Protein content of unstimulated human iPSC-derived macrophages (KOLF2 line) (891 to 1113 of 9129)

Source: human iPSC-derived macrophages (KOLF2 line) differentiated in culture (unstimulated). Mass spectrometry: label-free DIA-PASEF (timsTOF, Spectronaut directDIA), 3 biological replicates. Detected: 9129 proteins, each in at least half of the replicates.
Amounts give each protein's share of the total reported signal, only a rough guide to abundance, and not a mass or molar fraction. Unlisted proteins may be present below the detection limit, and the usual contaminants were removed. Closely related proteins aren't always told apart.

891. Transient receptor potential cation channel subfamily V member 2 (TRPV2); 0.022%
892. Integrin alpha-X (ITGAX); 0.022%
893. Inverted formin-2 (INF2); 0.022%
894. Regulator of chromosome condensation (RCC1); 0.022%
895. WASH complex subunit 4 (WASHC4); 0.022%
896. 55 kDa erythrocyte membrane protein (MPP1); 0.022%
897. Large ribosomal subunit protein eL6 (RPL6); 0.022%
898. Protein-L-isoaspartate(D-aspartate) O-methyltransferase (PCMT1); 0.022%
899. Heterogeneous nuclear ribonucleoprotein L-like (HNRNPLL); 0.022%
900. Protein VAC14 homolog (VAC14); 0.022%
901. Presequence protease, mitochondrial (PITRM1); 0.022%
902. Calmodulin-regulated spectrin-associated protein 1 (CAMSAP1); 0.022%
903. Protein CutA (CUTA); 0.022%
904. AP-3 complex subunit delta-1 (AP3D1); 0.022%
905. Serine-threonine kinase receptor-associated protein (STRAP); 0.022%
906. Ethylmalonyl-CoA decarboxylase (ECHDC1); 0.022%
907. Cytoplasmic aconitate hydratase (ACO1); 0.022%
908. Protein FAM162A (FAM162A); 0.022%
909. Phosphatidylinositol 4-kinase type 2-alpha (PI4K2A); 0.022%
910. Histone H1.10 (H1-10); 0.022%
911. Ubiquitin carboxyl-terminal hydrolase 14 (USP14); 0.022%
912. Apolipoprotein B receptor (APOBR); 0.022%
913. Heterogeneous nuclear ribonucleoprotein U (HNRNPU); 0.022%
914. Signal peptidase complex catalytic subunit SEC11A (SEC11A); 0.022%
915. 26S proteasome regulatory subunit 8 (PSMC5); 0.022%
916. Arf-GAP with Rho-GAP domain, ANK repeat and PH domain-containing protein 1 (ARAP1); 0.022%
917. Serine/threonine-protein phosphatase PP1-beta catalytic subunit (PPP1CB); 0.022%
918. Aspartate--tRNA ligase, mitochondrial (DARS2); 0.022%
919. Splicing factor U2AF 65 kDa subunit (U2AF2); 0.022%
920. Astrocytic phosphoprotein PEA-15 (PEA15); 0.022%
921. Proteasome subunit alpha type-4 (PSMA4); 0.022%
922. Cytochrome c oxidase assembly protein COX20, mitochondrial (COX20); 0.022%
923. Stathmin-4 (STMN4); 0.021%
924. Dihydropyrimidinase-related protein 3 (DPYSL3); 0.021%
925. Splicing factor 3B subunit 3 (SF3B3); 0.021%
926. Leucine-rich repeat-containing protein 47 (LRRC47); 0.021%
927. Nuclear pore complex protein Nup93 (NUP93); 0.021%
928. Protein S100-A8 (S100A8); 0.021%
929. Kinetochore-associated protein 1 (KNTC1); 0.021%
930. Adenylosuccinate synthetase isozyme 2 (ADSS2); 0.021%
931. Nuclear pore complex protein Nup205 (NUP205); 0.021%
932. Epoxide hydrolase 1 (EPHX1); 0.021%
933. Heterogeneous nuclear ribonucleoprotein L (HNRNPL); 0.021%
934. 2,4-dienoyl-CoA reductase [(3E)-enoyl-CoA-producing], mitochondrial (DECR1); 0.021%
935. ATP synthase F(0) complex subunit e, mitochondrial (ATP5ME); 0.021%
936. Terminal nucleotidyltransferase 4B (TENT4B); 0.021%
937. NADH dehydrogenase [ubiquinone] iron-sulfur protein 8, mitochondrial (NDUFS8); 0.021%
938. Small ribosomal subunit protein eS24 (RPS24); 0.021%
939. NADH dehydrogenase [ubiquinone] 1 beta subcomplex subunit 10 (NDUFB10); 0.021%
940. Ribosomal protein S6 kinase alpha-1 (RPS6KA1); 0.021%
941. Phosphatidylinositol-binding clathrin assembly protein (PICALM); 0.021%
942. Large ribosomal subunit protein uL29 (RPL35); 0.021%
943. Syntaxin-3 (STX3); 0.021%
944. Ras-related protein Rap-2a (RAP2A); 0.021%
945. Isoleucine--tRNA ligase, cytoplasmic (IARS1); 0.021%
946. Proteasome subunit beta type-7 (PSMB7); 0.021%
947. Protein ERGIC-53 (LMAN1); 0.021%
948. Nucleolar protein 56 (NOP56); 0.021%
949. Ena/VASP-like protein (EVL); 0.021%
950. rRNA 2'-O-methyltransferase fibrillarin (FBL); 0.021%
951. PDZ and LIM domain protein 1 (PDLIM1); 0.021%
952. Actin-related protein 2/3 complex subunit 5 (ARPC5); 0.021%
953. B-cell receptor-associated protein 31 (BCAP31); 0.021%
954. U6 snRNA-associated Sm-like protein LSm5 (LSM5); 0.021%
955. Chromobox protein homolog 1 (CBX1); 0.021%
956. Histone deacetylase complex subunit SAP18 (SAP18); 0.021%
957. Golgi-specific brefeldin A-resistance guanine nucleotide exchange factor 1 (GBF1); 0.021%
958. Exocyst complex component 5 (EXOC5); 0.021%
959. CDK5 regulatory subunit-associated protein 3 (CDK5RAP3); 0.021%
960. ATP synthase F(0) complex subunit g, mitochondrial (ATP5MG); 0.021%
961. Serine/arginine-rich splicing factor 2 (SRSF2); 0.021%
962. Ras-related protein Rab-31 (RAB31); 0.021%
963. Cytoplasmic FMR1-interacting protein 1 (CYFIP1); 0.021%
964. ATPase family AAA domain-containing protein 3A (ATAD3A); 0.02%
965. Regulator of microtubule dynamics protein 3 (RMDN3); 0.02%
966. Delta(24)-sterol reductase (DHCR24); 0.02%
967. Interleukin enhancer-binding factor 3 (ILF3); 0.02%
968. Proteasome activator complex subunit 2 (PSME2); 0.02%
969. Proliferation-associated protein 2G4 (PA2G4); 0.02%
970. Serine/threonine-protein phosphatase 2A catalytic subunit beta isoform (PPP2CB); 0.02%
971. Small ribosomal subunit protein eS4, Y isoform 1 (RPS4Y1); 0.02%
972. NADH dehydrogenase [ubiquinone] iron-sulfur protein 4, mitochondrial (NDUFS4); 0.02%
973. 28S rRNA (cytosine(4447)-C(5))-methyltransferase (NOP2); 0.02%
974. Cleavage and polyadenylation specificity factor subunit 5 (NUDT21); 0.02%
975. Band 4.1-like protein 2 (EPB41L2); 0.02%
976. Hsp90 co-chaperone Cdc37 (CDC37); 0.02%
977. DNA-directed RNA polymerase II subunit RPB3 (POLR2C); 0.02%
978. Peptidyl-prolyl cis-trans isomerase FKBP3 (FKBP3); 0.02%
979. Glutathione reductase, mitochondrial (GSR); 0.02%
980. Alpha-actinin-3 (ACTN3); 0.02%
981. Spliceosome RNA helicase DDX39B (DDX39B); 0.02%
982. Hepatitis A virus cellular receptor 2 (HAVCR2); 0.02%
983. Cytochrome b-245 light chain (CYBA); 0.02%
984. COP9 signalosome complex subunit 8 (COPS8); 0.02%
985. Calpastatin (CAST); 0.02%
986. Prefoldin subunit 2 (PFDN2); 0.02%
987. V-type proton ATPase 116 kDa subunit a 3 (TCIRG1); 0.02%
988. Immediate early response 3-interacting protein 1 (IER3IP1); 0.02%
989. Phosphopentomutase (PGM2); 0.02%
990. Rho GTPase-activating protein 4 (ARHGAP4); 0.02%
991. Prolow-density lipoprotein receptor-related protein 1 (LRP1); 0.02%
992. Calcyclin-binding protein (CACYBP); 0.02%
993. Alkyldihydroxyacetonephosphate synthase, peroxisomal (AGPS); 0.02%
994. ER membrane protein complex subunit 1 (EMC1); 0.02%
995. Destrin (DSTN); 0.02%
996. Macrophage mannose receptor 1 (MRC1); 0.02%
997. Coatomer subunit beta' (COPB2); 0.02%
998. Ornithine aminotransferase, mitochondrial (OAT); 0.02%
999. High mobility group protein B3 (HMGB3); 0.02%
1000. Dolichyl-diphosphooligosaccharide--protein glycosyltransferase 48 kDa subunit (DDOST); 0.02%
1001. FK506-binding protein 15 (FKBP15); 0.02%
1002. Delta(3,5)-Delta(2,4)-dienoyl-CoA isomerase, mitochondrial (ECH1); 0.02%
1003. AP-2 complex subunit alpha-1 (AP2A1); 0.019%
1004. Large ribosomal subunit protein uL15m (MRPL15); 0.019%
1005. RNA cytosine C(5)-methyltransferase NSUN2 (NSUN2); 0.019%
1006. CD180 antigen (CD180); 0.019%
1007. CUGBP Elav-like family member 2 (CELF2); 0.019%
1008. Alpha-mannosidase 2C1 (MAN2C1); 0.019%
1009. EH domain-containing protein 1 (EHD1); 0.019%
1010. Epidermal growth factor receptor substrate 15 (EPS15); 0.019%
1011. Mitogen-activated protein kinase 1 (MAPK1); 0.019%
1012. Mannosyl-oligosaccharide glucosidase (MOGS); 0.019%
1013. Aminopeptidase N (ANPEP); 0.019%
1014. Scinderin (SCIN); 0.019%
1015. S-phase kinase-associated protein 1 (SKP1); 0.019%
1016. Vacuolar protein sorting-associated protein 26C (VPS26C); 0.019%
1017. SERPINE1 mRNA-binding protein 1 (SERBP1); 0.019%
1018. T-complex protein 1 subunit delta (CCT4); 0.019%
1019. Small nuclear ribonucleoprotein-associated proteins B and B' (SNRPB); 0.019%
1020. Insulin-like growth factor 2 mRNA-binding protein 3 (IGF2BP3); 0.019%
1021. Large ribosomal subunit protein uL24 (RPL26); 0.019%
1022. Ras-related protein Rab-14 (RAB14); 0.019%
1023. C5a anaphylatoxin chemotactic receptor 1 (C5AR1); 0.019%
1024. Histone H2B type 1-O (H2BC17/H2BC3/H2BC21); 0.019%
1025. Glutathione synthetase (GSS); 0.019%
1026. Ras-related protein Rab-18 (RAB18); 0.019%
1027. Nucleoplasmin-3 (NPM3); 0.019%
1028. UTP--glucose-1-phosphate uridylyltransferase (UGP2); 0.019%
1029. 26S proteasome non-ATPase regulatory subunit 13 (PSMD13); 0.019%
1030. 5'-3' exoribonuclease 2 (XRN2); 0.019%
1031. Glutamine amidotransferase-like class 1 domain-containing protein 3, mitochondrial (GATD3); 0.019%
1032. Tropomodulin-3 (TMOD3); 0.019%
1033. PRA1 family protein 3 (ARL6IP5); 0.019%
1034. Scavenger receptor cysteine-rich type 1 protein M160 (CD163L1); 0.019%
1035. Mitochondrial import receptor subunit TOM6 homolog (TOMM6); 0.019%
1036. Small ribosomal subunit protein eS6 (RPS6); 0.019%
1037. HLA class I histocompatibility antigen, C alpha chain (HLA-C); 0.019%
1038. Chloride intracellular channel protein 4 (CLIC4); 0.019%
1039. Large ribosomal subunit protein eL38 (RPL38); 0.019%
1040. Myc box-dependent-interacting protein 1 (BIN1); 0.019%
1041. Urokinase plasminogen activator surface receptor (PLAUR); 0.019%
1042. Myosin-2 (MYH2); 0.019%
1043. Structural maintenance of chromosomes protein 3 (SMC3); 0.019%
1044. Lamina-associated polypeptide 2, isoform alpha (TMPO); 0.018%
1045. RNA-binding protein RO60 (RO60); 0.018%
1046. Oxysterol-binding protein-related protein 8 (OSBPL8); 0.018%
1047. ATP synthase F(0) complex subunit a (MT-ATP6); 0.018%
1048. Malate dehydrogenase, cytoplasmic (MDH1); 0.018%
1049. Double-strand-break repair protein rad21 homolog (RAD21); 0.018%
1050. Ras GTPase-activating protein-binding protein 2 (G3BP2); 0.018%
1051. Amyloid-beta precursor protein (APP); 0.018%
1052. Ubiquitin-like FUBI-ribosomal protein eS30 fusion protein (FAU); 0.018%
1053. Microtubule-associated protein 1B (MAP1B); 0.018%
1054. Glutaredoxin-3 (GLRX3); 0.018%
1055. Small ribosomal subunit protein uS11 (RPS14); 0.018%
1056. FACT complex subunit SPT16 (SUPT16H); 0.018%
1057. Ragulator complex protein LAMTOR4 (LAMTOR4); 0.018%
1058. Protein Niban 1 (NIBAN1); 0.018%
1059. Eukaryotic translation initiation factor 3 subunit B (EIF3B); 0.018%
1060. Scaffold protein ILK (ILK); 0.018%
1061. Dynamin-1-like protein (DNM1L); 0.018%
1062. Copine-2 (CPNE2); 0.018%
1063. Trifunctional purine biosynthetic protein adenosine-3 (GART); 0.018%
1064. Integrin alpha-V (ITGAV); 0.018%
1065. Nuclear pore glycoprotein p62 (NUP62); 0.018%
1066. Damage-control phosphatase ARMT1 (ARMT1); 0.018%
1067. Myotrophin (MTPN); 0.018%
1068. Endoplasmic reticulum-Golgi intermediate compartment protein 3 (ERGIC3); 0.018%
1069. Bcl-2-like protein 13 (BCL2L13); 0.018%
1070. Microtubule-actin cross-linking factor 1, isoforms 1/2/3/4/5 (MACF1); 0.018%
1071. Neurolysin, mitochondrial (NLN); 0.018%
1072. Ras-related protein Rab-1B (RAB1B); 0.018%
1073. Large ribosomal subunit protein bL12m (MRPL12); 0.018%
1074. UDP-N-acetylhexosamine pyrophosphorylase-like protein 1 (UAP1L1); 0.018%
1075. Sideroflexin-2 (SFXN2); 0.018%
1076. Proteasome activator complex subunit 3 (PSME3); 0.018%
1077. Sialate O-acetylesterase (SIAE); 0.018%
1078. HIG1 domain family member 1A, mitochondrial (HIGD1A); 0.018%
1079. WD repeat-containing protein 81 (WDR81); 0.018%
1080. Plastin-3 (PLS3); 0.018%
1081. Serine/threonine-protein kinase PAK 2 (PAK2); 0.018%
1082. Tapasin (TAPBP); 0.018%
1083. Mitochondrial adenyl nucleotide antiporter SLC25A25 (SLC25A25); 0.018%
1084. Eukaryotic translation initiation factor 3 subunit C (EIF3C); 0.018%
1085. Eukaryotic translation initiation factor 2 subunit 3 (EIF2S3); 0.018%
1086. GTP:AMP phosphotransferase AK3, mitochondrial (AK3); 0.018%
1087. Sorting and assembly machinery component 50 homolog (SAMM50); 0.018%
1088. Acyl-coenzyme A thioesterase 13 (ACOT13); 0.018%
1089. Exostosin-2 (EXT2); 0.017%
1090. Rho guanine nucleotide exchange factor 1 (ARHGEF1); 0.017%
1091. Syntaxin-8 (STX8); 0.017%
1092. Acyl-coenzyme A thioesterase 1 (ACOT1); 0.017%
1093. Serine/threonine-protein kinase 24 (STK24); 0.017%
1094. Ubiquitin-like protein NEDD8 (NEDD8); 0.017%
1095. Ras-related protein Rab-5B (RAB5B); 0.017%
1096. Protein phosphatase 1 regulatory subunit 7 (PPP1R7); 0.017%
1097. COX assembly mitochondrial protein homolog (CMC1); 0.017%
1098. Neutrophil cytosol factor 4 (NCF4); 0.017%
1099. Eukaryotic translation initiation factor 1 (EIF1); 0.017%
1100. Glutaminase kidney isoform, mitochondrial (GLS); 0.017%
1101. Atlastin-3 (ATL3); 0.017%
1102. Plasma membrane calcium-transporting ATPase 1 (ATP2B1); 0.017%
1103. Very long chain fatty acid elongase 1 (ELOVL1); 0.017%
1104. Large ribosomal subunit protein eL34 (RPL34); 0.017%
1105. NEDD8-conjugating enzyme Ubc12 (UBE2M); 0.017%
1106. Microtubule-associated protein 1S (MAP1S); 0.017%
1107. TAR DNA-binding protein 43 (TARDBP); 0.017%
1108. Lysophosphatidylcholine acyltransferase 2 (LPCAT2); 0.017%
1109. Anterior gradient protein 2 homolog (AGR2); 0.017%
1110. Glutamine amidotransferase-like class 1 domain-containing protein 1 (GATD1); 0.017%
1111. Protein LYRIC (MTDH); 0.017%
1112. Coiled-coil domain-containing protein 22 (CCDC22); 0.017%
1113. Importin subunit alpha-7 (KPNA6); 0.017%